# Escherichia coli yihL – Uncharacterized HTH-type transcriptional regulator YihL [P0ACM9]

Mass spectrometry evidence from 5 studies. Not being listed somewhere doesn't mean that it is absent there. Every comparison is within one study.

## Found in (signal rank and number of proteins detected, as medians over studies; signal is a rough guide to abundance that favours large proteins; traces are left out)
cultured cells | #1500 of 2500 (1 study)
cultured cells (Escherichia coli with Escherichia virus T7) | #1700 of 2700 (1 study)

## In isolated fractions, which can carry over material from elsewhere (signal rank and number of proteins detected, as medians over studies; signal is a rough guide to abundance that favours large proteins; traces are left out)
cultured cells, soluble high molecular weight fraction | #390 of 1800 (1 study)

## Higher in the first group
Escherichia coli K-12 MG1655 cultures | 5x rnpA49 amplification vs rnpA49 parent, both at 30 C | 1.5x (n=2)
Escherichia coli K-12 MG1655 cultures | 5x rnpA49 amplification vs rnpA49 parent, both at 40 C | 1.4x (n=2)

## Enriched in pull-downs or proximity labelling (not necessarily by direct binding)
soluble lysate of Escherichia coli on Ni-NTA columns | Resc4 pull-down vs column without bait | quantified only in Resc4 bait (n=2)